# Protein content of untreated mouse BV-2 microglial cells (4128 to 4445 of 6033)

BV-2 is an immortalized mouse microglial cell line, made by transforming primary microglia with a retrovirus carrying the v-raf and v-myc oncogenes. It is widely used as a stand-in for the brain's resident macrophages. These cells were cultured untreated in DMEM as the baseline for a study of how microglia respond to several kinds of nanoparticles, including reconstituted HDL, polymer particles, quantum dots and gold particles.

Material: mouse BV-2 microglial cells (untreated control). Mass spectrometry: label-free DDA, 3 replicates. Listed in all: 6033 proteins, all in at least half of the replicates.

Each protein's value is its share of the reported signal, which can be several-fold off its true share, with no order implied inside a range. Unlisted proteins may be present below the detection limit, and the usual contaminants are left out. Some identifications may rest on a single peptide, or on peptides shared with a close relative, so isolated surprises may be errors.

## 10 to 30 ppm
Alanyl-tRNA editing protein Aarsd1 (Aarsd1); ATP-binding cassette sub-family B member 6 (Abcb6); Phosphatidylserine lipase ABHD16A (Abhd16a); Golgi resident protein GCP60 (Acbd3); Actin-related protein 6 (Actr6); Disintegrin and metalloproteinase domain-containing protein 17 (Adam17); Probable inactive tRNA-specific adenosine deaminase-like protein 3 (Adat3); Adhesion G protein-coupled receptor E1 (Adgre1); N(4)-(beta-N-acetylglucosaminyl)-L-asparaginase (Aga); Protein argonaute-3 (Ago3); Aldo-keto reductase family 1, member B10 (aldose reductase) (Akr1b10); Aldehyde dehydrogenase family 3 member B1 (Aldh3b1); Alpha-1,2-mannosyltransferase ALG9 (Alg9); RNA demethylase ALKBH5 (Alkbh5); Alpha-ketoglutarate-dependent dioxygenase alkB homolog 7, mitochondrial (Alkbh7); Alkaline phosphatase, tissue-nonspecific isozyme (Alpl); S-adenosylmethionine decarboxylase proenzyme 2 (Amd2/Amd1); Mineralization regulator ANKH (Ankh); Ankyrin repeat and MYND domain-containing protein 2 (Ankmy2); Ankyrin repeat domain-containing protein 17 (Ankrd17); AP-1 complex subunit sigma-3 (Ap1s3); DNA-(apurinic or apyrimidinic site) lyase (Apex2); Brefeldin A-inhibited guanine nucleotide-exchange protein 1 (Arfgef1); Rho GTPase-activating protein 30 (Arhgap30); AT-rich interactive domain-containing protein 2 (Arid2); Armadillo repeat-containing protein 10 (Armc10); Activating signal cointegrator 1 complex subunit 1 (Ascc1); Activating transcription factor 7, isoform CRA_a (Atf7).
Autophagy-related protein 2 homolog A (Atg2a); Autophagy protein 5 (Atg5); ATP synthase mitochondrial F1 complex assembly factor 1 (Atpaf1); Ubiquitin carboxyl-terminal hydrolase BAP1 (Bap1); Polycomb complex protein BMI-1 (Bmi1); Vesicle transport protein SEC20 (Bnip1); Biorientation of chromosomes in cell division protein 1-like 1 (Bod1l); Golgi-resident adenosine 3',5'-bisphosphate 3'-phosphatase (Bpnt2); Bromodomain-containing protein 3 (Brd3); Bromodomain-containing protein 7 (Brd7); Peregrin (Brpf1); Caspase recruitment domain-containing protein 11 (Card11); Calpastatin (Cast); Coiled-coil domain-containing protein 88B (Ccdc88b); Cyclin-dependent kinase 17 (Cdk17); Cell surface hyaluronidase (Cemip2); Ceramide transfer protein (Cert1); Small ribosomal subunit protein mS37 (Chchd1); Chromodomain-helicase-DNA-binding protein 1-like (Chd1l); Choline/ethanolamine kinase (Chkb); Charged multivesicular body protein 2b (Chmp2b); Cytoskeleton-associated protein 2 (Ckap2); Cytoskeleton-associated protein 2-like (Ckap2l); Chloride channel CLIC-like protein 1 (Clcc1); Dual specificity protein kinase CLK1 (Clk1); Ceroid-lipofuscinosis, neuronal 6 (Cln6); Protein CLN8 (Cln8); Polyribonucleotide 5'-hydroxyl-kinase Clp1 (Clp1).
CKLF-like MARVEL transmembrane domain-containing protein 7 (Cmtm7); Conserved oligomeric Golgi complex subunit 2 (Cog2); Coilin (Coil); Cryptochrome-1 (Cry1); Cleavage stimulation factor subunit 2 tau variant (Cstf2t); CTD nuclear envelope phosphatase 1 (Ctdnep1); Cytoplasmic tRNA 2-thiolation protein 1 (Ctu1); Cullin-4A (Cul4a); CXXC-type zinc finger protein 1 (Cxxc1); Ubiquitin carboxyl-terminal hydrolase CYLD (Cyld); Deoxycytidine kinase (Dck); Dynactin subunit 5 (Dctn5); DDRGK domain-containing protein 1 (Ddrgk1); ATP-dependent RNA helicase DDX50 (Ddx50); Decreased expression in renal and prostate cancer protein (Derpc); DNA fragmentation factor subunit alpha (Dffa); DnaJ homolog subfamily C member 1 (Dnajc1); DNL-type zinc finger protein (Dnlz); Dedicator of cytokinesis protein 6 (Dock6); Protein DOP1B (Dop1b); Cytoplasmic dynein 2 intermediate chain 2 (Dync2i2); Enoyl-CoA hydratase domain-containing protein 3, mitochondrial (Echdc3); Evolutionarily conserved-signaling intermediate in Toll pathway, mitochondrial (Ecsit); Endonuclease/exonuclease/phosphatase family domain-containing protein 1 (Eepd1); EH domain-binding protein 1-like protein 1 (Ehbp1l1); Histone-lysine N-methyltransferase EHMT2 (Ehmt2); Eukaryotic translation initiation factor 4E type 2 (Eif4e2); RNA polymerase II elongation factor ELL2 (Ell2).
Elongator complex protein 6 (Elp6); Epsin-1 (Epn1); ERO1-like protein beta (Ero1b); Transcription factor ETV6 (Etv6); FAS-associated death domain protein (Fadd); FERM, ARHGEF and pleckstrin domain-containing protein 1 (Farp1); Formin-1 (Fmn1); Geranylgeranyl pyrophosphate synthase (Ggps1); Alpha-galactosidase A (Gla); Glutamine synthetase (Glul); Golgi SNAP receptor complex member 2 (Gosr2); GPALPP motifs-containing protein 1 (Gpalpp1); GPN-loop GTPase 1 (Gpn1); Golgi pH regulator (Gpr89); G-protein-signaling modulator 3 (Gpsm3); General transcription factor IIH subunit 2 (Gtf2h2); HAUS augmin-like complex subunit 7 (Haus7); HAUS augmin-like complex subunit 8 (Haus8); 5'-deoxynucleotidase HDDC2 (Hddc2); Homocysteine-responsive endoplasmic reticulum-resident ubiquitin-like domain member 1 protein (Herpud1); INO80 complex subunit E (Ino80e); Integrator complex subunit 5 (Ints5); Importin-13 (Ipo13); IQ motif-containing GTPase-activating protein 3 (Iqgap3); Interferon regulatory factor 9 (Irf9); Integrin alpha-6 (Itga6); Integrin alpha-L (Itgal); E3 ubiquitin-protein ligase Jade-2 (Jade2).
Tyrosine-protein kinase (Jak1); KAT8 regulatory NSL complex subunit 2 (Kansl2); Keratinocyte-associated transmembrane protein 2 (Kct2); Kinesin-like protein KIF3A (Kif3a); Ragulator complex protein LAMTOR5 (Lamtor5); Linker for activation of T-cells family member 2 (Lat2); Inner nuclear membrane protein Man1 (Lemd3); Galectin-8 (Lgals8); Lysophospholipid acyltransferase LPCAT4 (Lpcat4); Lipoma-preferred partner homolog (Lpp); Lymphocyte antigen 86 (Ly86); Lysosomal trafficking regulator, isoform CRA_a (Lyst); Leucine zipper transcription factor-like protein 1 (Lztfl1); Maged2 protein (Maged2); MAP7 domain-containing protein 1 (Map7d1); Myc-associated zinc finger protein (Maz); Methyl-CpG-binding domain protein 1 (Mbd1); Protein MCM10 homolog (Mcm10); Mediator of RNA polymerase II transcription subunit 16 (Med16); Mediator of RNA polymerase II transcription subunit 17 (Med17); Mediator of RNA polymerase II transcription subunit 20 (Med20); Menin (Men1); Methyltransferase-like protein (Mettl8); Glutathione S-transferase 3, mitochondrial (Mgst3); Major intrinsically disordered Notch2-binding receptor 1 (Minar1); Multiple inositol polyphosphate phosphatase 1 (Minpp1); Mitochondrial intermediate peptidase (Mipep); Myeloid leukemia factor 2 (Mlf2).
DNA mismatch repair protein Mlh1 (Mlh1); Motile sperm domain-containing protein 2 (Mospd2); Myosin phosphatase Rho-interacting protein (Mprip); Maestro heat-like repeat-containing protein family member 1 (Mroh1); Large ribosomal subunit protein uL30m (Mrpl30); Megakaryoblastic leukemia 2 isoform 3 (Mrtfb); Mitochondrial peptide methionine sulfoxide reductase (Msra); Mitochondrial carrier homolog 1 (Mtch1); 5-formyltetrahydrofolate cyclo-ligase (Mthfs); Translation initiation factor IF-2, mitochondrial (Mtif2); NADH-ubiquinone oxidoreductase chain 5 (Mtnd5); Nucleus accumbens-associated protein 1 (Nacc1); NAD kinase 2, mitochondrial (Nadk2); N-acetyl-D-glucosamine kinase (Nagk); Napsin-A (Napsa); Next to BRCA1 gene 1 protein (Nbr1); Nuclear distribution protein nudE homolog 1 (Nde1); NADH dehydrogenase [ubiquinone] 1 alpha subcomplex assembly factor 4 (Ndufaf4); Serine/threonine-protein kinase Nek7 (Nek7); Negative elongation factor D (Nelfcd); Negative elongation factor E (Nelfe); Nuclear transcription factor Y subunit alpha (Nfya); 60S ribosomal export protein NMD3 (Nmd3); Nuclear speckle splicing regulatory protein 1 (Nsrp1); 5'-nucleotidase domain-containing protein 1 (Nt5dc1); 5'-nucleotidase domain-containing protein 3 (Nt5dc3); ADP-ribose glycohydrolase OARD1 (Oard1); 2'-5'-oligoadenylate synthase-like protein 2 (Oasl2).
Protein odr-4 homolog (Odr4); 2-oxoglutarate and iron-dependent oxygenase domain-containing protein 3 (Ogfod3); Oxysterol-binding protein (Osbpl7); Protein mono-ADP-ribosyltransferase PARP12 (Parp12); Propionyl-CoA carboxylase alpha chain, mitochondrial (Pcca); Prenylcysteine oxidase 1 (Pcyox1); Prenylcysteine oxidase 1-like (Pcyox1l); Programmed cell death protein 4 (Pdcd4); Phosducin-like protein (Pdcl); Chronophin (Pdxp); CDP-diacylglycerol--glycerol-3-phosphate 3-phosphatidyltransferase, mitochondrial (Pgs1); PH-interacting protein (Phip); Phosphatidylinositol 4-kinase type 2-alpha (Pi4k2a); GPI-anchor transamidase (Pigk); GPI-anchor transamidase component PIGU (Pigu); Phosphatidylinositol 3-kinase catalytic subunit type 3 (Pik3c3); Phosphatidylinositol 4,5-bisphosphate 3-kinase catalytic subunit delta isoform (Pik3cd); Phosphatidylinositol 4-phosphate 5-kinase type-1 alpha (Pip5k1a); Phosphatidylinositol 4-phosphate 5-kinase type-1 gamma (Pip5k1c); Putative phospholipase B-like 2 (Plbd2); Pleckstrin homology domain-containing family A member 2 (Plekha2); Serine/threonine-protein kinase PLK2 (Plk2); Procollagen-lysine,2-oxoglutarate 5-dioxygenase 2 (Plod2); Phosphomannomutase 1 (Pmm1); Arginine/serine-rich protein PNISR (Pnisr); DNA polymerase epsilon catalytic subunit A (Pole); Serine/threonine-protein phosphatase 2A 55 kDa regulatory subunit B delta isoform (Ppp2r2d); Protein regulator of cytokinesis 1 (Prc1).
5'-AMP-activated protein kinase subunit beta-1 (Prkab1); Protein kinase C iota type (Prkci); Protein arginine N-methyltransferase 9 (Prmt9); Pre-mRNA-splicing factor 38B (Prpf38b); Pre-mRNA-processing factor 39 (Prpf39); Proline-rich 14-like (Prr14l); PWWP domain-containing protein 2A (Pwwp2a); Glutamyl-tRNA(Gln) amidotransferase subunit A, mitochondrial (Qrsl1); Ras-related protein Rab-12 (Rab12); RAF proto-oncogene serine/threonine-protein kinase (Raf1); Ran-binding protein 10 (Ranbp10); Ras GTPase-activating protein 2 (Rasa2); Ras association domain-containing protein 5 (Rassf5); RNA binding protein fox-1 homolog 2 (Rbfox2); RNA-binding protein 33 (Rbm33); RNA-binding protein 47 (Rbm47); RCC1 and BTB domain-containing protein 1 (Rcbtb1); Proto-oncogene c-Rel (Rel); Rapamycin-insensitive companion of mTOR (Rictor); E3 ubiquitin-protein ligase RNF181 (Rnf181); RING-box protein 2 (Rnf7); RNA-binding region-containing protein 3 (Rnpc3); Ribonuclease P protein subunit p38 (Rpp38); Ubiquitin-ribosomal protein eS31 fusion protein (Rps27a); Ribosomal protein S6 kinase alpha-5 (Rps6ka5); Ribosomal RNA-processing protein 36 homolog (Rrp36); Remodeling and spacing factor 1 (Rsf1); Reticulon 4 interacting protein 1 (Rtn4ip1).
RUN and FYVE domain-containing protein 2 (Rufy2); Sodium channel modifier 1 (Scnm1); Succinate dehydrogenase assembly factor 2, mitochondrial (Sdhaf2); Protein sel-1 homolog 1 (Sel1l); Selenide, water dikinase 2 (Sephs2); Shugoshin 2A (Sgo2a); Sphingosine-1-phosphate phosphatase 1 (Sgpp1); Small G protein signaling modulator 3 (Sgsm3); SH2B adapter protein 2 (Sh2b2); SH2 domain-containing protein 3C (Sh2d3c); SH3 domain-containing kinase-binding protein 1 (Sh3kbp1); SH3 and PX domain-containing protein 2A (Sh3pxd2a); SHC SH2 domain-binding protein 1 (Shcbp1); NAD-dependent protein deacetylase sirtuin-1 (Sirt1); NAD-dependent protein deacetylase sirtuin-2 (Sirt2); NAD-dependent protein deacylase sirtuin-5, mitochondrial (Sirt5); Sialin (Slc17a5); Long-chain fatty acid transport protein 4 (Slc27a4); Solute carrier family 2, facilitated glucose transporter member 6 (Slc2a6); Proton-coupled zinc antiporter SLC30A5 (Slc30a5); Zinc transporter ZIP10 (Slc39a10); Sodium- and chloride-dependent betaine transporter (Slc6a12); Cystine/glutamate transporter (Slc7a11); Schlafen family member 9 (Slfn9); Serine/threonine-protein kinase SMG1 (Smg1); Nonsense-mediated mRNA decay factor SMG9 (Smg9); Small integral membrane protein 12 (Smim12); Sphingomyelin phosphodiesterase 4 (Smpd4).
SNARE-associated protein Snapin (Snapin); Protein Spindly (Spdl1); SPRY domain-containing protein 4 (Spryd4); Steroid receptor RNA activator 1 (Sra1); S1 RNA-binding domain-containing protein 1 (Srbd1); Serum response factor-binding protein 1 (Srfbp1); Microtubule nucleation factor SSNA1 (Ssna1); Stromal interaction molecule 1 (Stim1); Stromal interaction molecule 2 (Stim2); Serine/threonine-protein kinase 38-like (Stk38l); Spermatid perinuclear RNA-binding protein (Strbp); Synaptogyrin-2 (Syngr2); Transcription initiation factor TFIID subunit 12 (Taf12); Transcription initiation factor TFIID subunit 5 (Taf5); Phosphatidate cytidylyltransferase, mitochondrial (Tamm41); TBC1 domain family member 13 (Tbc1d13); TBC1 domain family member 22A (Tbc1d22a); TBC1 domain family member 2B (Tbc1d2b); Tubulin-specific chaperone D (Tbcd); Tubulin-specific chaperone cofactor E-like protein (Tbcel); tRNA (32-2'-O)-methyltransferase regulator THADA (Thada); Mitochondrial import inner membrane translocase subunit Tim10 B (Timm10b); Mitochondrial import inner membrane translocase subunit Tim8 B (Timm8b); Mitochondrial import inner membrane translocase subunit Tim9 (Timm9); Serine/threonine-protein kinase tousled-like 2 (Tlk2); Toll-like receptor 2 (Tlr2); Transmembrane protein 209 (Tmem209); Cell cycle control protein 50A (Tmem30a).
Protein O-mannosyl-transferase TMTC3 (Tmtc3); EKC/KEOPS complex subunit Tprkb (Tprkb); Trafficking protein particle complex subunit 1 (Trappc1); Trafficking protein particle complex subunit 12 (Trappc12); Testis-specific Y-encoded-like protein 1 (Tspyl1); U5 small nuclear ribonucleoprotein TSSC4 (Tssc4); Tetratricopeptide repeat protein 33 (Ttc33); Dual specificity protein kinase TTK (Ttk); Terminal uridylyltransferase 4 (Tut4); Thioredoxin domain-containing protein 15 (Txndc15); Ubiquitin-associated and SH3 domain-containing protein B (Ubash3b); Ubiquitin-like domain-containing CTD phosphatase 1 (Ublcp1); Upstream-binding protein 1 (Ubp1); Protein unc-119 homolog B (Unc119b); Protein unc-93 homolog B1 (Unc93b1); Uracil phosphoribosyltransferase homolog (Uprt); Ubiquinol-cytochrome-c reductase complex assembly factor 3 (Uqcc3); Vacuolar protein sorting-associated protein 28 homolog (Vps28); Vacuolar protein sorting-associated protein 45 (Vps45); Syndetin (Vps50); Serine/threonine-protein kinase VRK2 (Vrk2); WW domain-containing adapter protein with coiled-coil (Wac); WD repeat and FYVE domain-containing protein 1 (Wdfy1); WD repeat domain phosphoinositide-interacting protein 3 (Wdr45b); WD repeat-containing protein 55 (Wdr55); WD repeat-containing protein 70 (Wdr70); WD repeat-containing protein 76 (Wdr76); X-ray repair cross-complementing protein 6 (Xrcc6).
Carbohydrate deacetylase (Ydjc); Transcriptional repressor protein YY1 (Yy1); Zinc finger E-box-binding homeobox 2 (Zeb2); E3 ubiquitin-protein ligase ZFP91 (Zfp91); Zinc fingers and homeoboxes protein 3 (Zhx3); Zinc finger MYM-type protein 4 (Zmym4); Zinc finger, MYND-type-containing 8 (Zmynd8); Zinc finger protein 687 (Znf687); Zinc finger HIT domain-containing protein 2 (Znhit2); Protein zyg-11 homolog B (Zyg11b).